== Low molecular weight serum proteins in gastric carcinoma patients after surgery compared with healthy humans ==

Serum from patients who had undergone surgical resection of gastric carcinoma was compared with serum from healthy adults. In both groups the serum was enriched for its smaller proteins before mass spectrometry. Surgery triggers an acute-phase response from the liver. Gastrokine-1 is a small protein secreted by the lining of the stomach.

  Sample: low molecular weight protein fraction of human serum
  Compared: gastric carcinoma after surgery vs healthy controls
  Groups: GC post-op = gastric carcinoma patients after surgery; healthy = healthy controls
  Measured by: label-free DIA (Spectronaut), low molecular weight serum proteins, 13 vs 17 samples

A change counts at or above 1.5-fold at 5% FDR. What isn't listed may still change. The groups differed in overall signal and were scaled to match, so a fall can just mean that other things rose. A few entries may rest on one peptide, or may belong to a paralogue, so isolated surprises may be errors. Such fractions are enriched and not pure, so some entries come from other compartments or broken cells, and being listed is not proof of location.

Of 398 proteins tested, 38 were higher and 27 lower in “GC post-op” than in “healthy”.

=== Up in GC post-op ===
gene	protein	fold	consistent replicates
SAA2	Serum amyloid A-2 protein	60×	13/13
SAA1	Serum amyloid A-1 protein	40×	13/13
LBP	Lipopolysaccharide-binding protein	7.8×	13/13
NUCB1	Nucleobindin-1	4.1×	10/10
MAN1A1	Mannosyl-oligosaccharide 1,2-alpha-mannosidase IA	3.5×	12/13
LRG1	Leucine-rich alpha-2-glycoprotein	3.2×	13/13
SERPINA10	Protein Z-dependent protease inhibitor	3.1×	13/13
PRTN3	Myeloblastin	2.6×	13/13
SERPINA3	Alpha-1-antichymotrypsin	2.5×	13/13
CTSD	Cathepsin D	2.4×	13/13
ACTB/ACTG1	Actin, cytoplasmic 1	2.3×	13/13
F9	Coagulation factor IX	2.3×	12/13
IGLV1-40	Immunoglobulin lambda variable 1-40	2.2×	11/12
C9	Complement component C9	2.1×	13/13
C2	Complement C2	2.1×	13/13
C4B	Complement C4-B	2.1×	13/13
IGFBP2	Insulin-like growth factor-binding protein 2	2.1×	11/13
PFN1	Profilin-1	2×	10/12
ACTA2/ACTG2	Actin, aortic smooth muscle	2×	11/13
DEFA1/DEFA3	Neutrophil defensin 1	1.9×	13/13
SFTPB	Pulmonary surfactant-associated protein B	1.8×	9/11
C5	Complement C5	1.8×	11/13
CD14	Monocyte differentiation antigen CD14	1.8×	13/13
APMAP	Adipocyte plasma membrane-associated protein	1.8×	12/13
SAA4	Serum amyloid A-4 protein	1.7×	12/13
MST1	Hepatocyte growth factor-like protein	1.7×	10/12
CFI	Complement factor I	1.7×	13/13
ITIH3	Inter-alpha-trypsin inhibitor heavy chain H3	1.7×	12/13
LDHB	L-lactate dehydrogenase B chain	1.6×	12/12
OIT3	Oncoprotein-induced transcript 3 protein	1.6×	13/13
FBLN1	Fibulin-1	1.6×	11/13
SERPINA1	Alpha-1-antitrypsin	1.6×	13/13
C4A	Complement C4-A	1.6×	11/13
SERPINA11	Serpin A11	1.6×	11/13
ITIH4	Inter-alpha-trypsin inhibitor heavy chain H4	1.5×	13/13
CDH1	Cadherin-1	1.5×	9/10
CD84	SLAM family member 5	1.5×	11/12
QSOX1	Sulfhydryl oxidase 1	1.5×	12/13

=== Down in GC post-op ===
gene	name	fold	consistent replicates
GKN1	Gastrokine-1	7×	3/3
C4BPA	C4b-binding protein alpha chain	3.2×	12/12
IGHM	Immunoglobulin heavy constant mu	3.2×	13/13
PRDX2	Peroxiredoxin-2	2.4×	11/13
APOA4	Apolipoprotein A-IV	2.4×	13/13
CA1	Carbonic anhydrase 1	2.3×	11/13
IGHG1	Immunoglobulin heavy constant gamma 1	2.2×	13/13
IGHG3	Immunoglobulin heavy constant gamma 3	2.2×	13/13
IGKV2-40/IGKV2D-40	Immunoglobulin kappa variable 2-40	2×	13/13
COL1A1	Collagen alpha-1(I) chain	2×	9/11
COL18A1	Collagen alpha-1(XVIII) chain	2×	6/7
JCHAIN	Immunoglobulin J chain	2×	10/12
THBS4	Thrombospondin-4	1.9×	11/12
CNDP1	Beta-Ala-His dipeptidase	1.8×	13/13
RBP4	Retinol-binding protein 4	1.8×	12/13
APOC3	Apolipoprotein C-III	1.8×	11/13
ISLR	Immunoglobulin superfamily containing leucine-rich repeat protein	1.7×	13/13
SELENOP	Selenoprotein P	1.7×	13/13
GGH	Gamma-glutamyl hydrolase	1.7×	11/13
CLEC3B	Tetranectin	1.7×	13/13
APOC1	Apolipoprotein C-I	1.7×	11/13
F2	Prothrombin	1.7×	13/13
AHSG	Alpha-2-HS-glycoprotein	1.6×	12/13
ADIPOQ	Adiponectin	1.6×	11/13
ECM1	Extracellular matrix protein 1	1.6×	13/13
CFH	Complement factor H	1.5×	12/13
APOC4-APOC2	Protein APOC4-APOC2	1.5×	10/13

Serum amyloid A-1 and A-2 rise most, with lipopolysaccharide-binding protein, alpha-1-antichymotrypsin and complement components, which together form a post-operative inflammatory signature. Gastrokine-1 falls, consistent with removal of gastric mucosa. The lower peroxiredoxin-2 and carbonic anhydrase 1 in patients than in controls are red cell proteins and may reflect differences in haemolysis between sample sets.